# DOK4 – Docking protein 4, Homo sapiens [Q8TEW6]

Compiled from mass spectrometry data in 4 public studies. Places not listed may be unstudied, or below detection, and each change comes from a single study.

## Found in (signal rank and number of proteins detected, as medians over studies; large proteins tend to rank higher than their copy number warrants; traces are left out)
* SH-SY5Y cells | rank 4900 of 7000 (1 study)

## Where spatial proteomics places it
* ribosome | iNeurons

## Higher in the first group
* cortical organoids (IDMA medium) vs undifferentiated iPSCs, in 10-week cortical organoids differentiated from human induced pluripotent stem cells vs human induced pluripotent stem cells (UCLiOO017-A-1 line): quantified only in IDMA organoid (n=3)

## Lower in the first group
* IFN-γ (24 h) vs no IFN-γ, both with PTP4A1 siRNA, in human NCI-H1944 lung adenocarcinoma cells: 1.6× (n=3)
* IFN-γ (48 h) vs no IFN-γ, both with PTP4A1 siRNA, in human NCI-H1944 lung adenocarcinoma cells: 1.5× (n=3)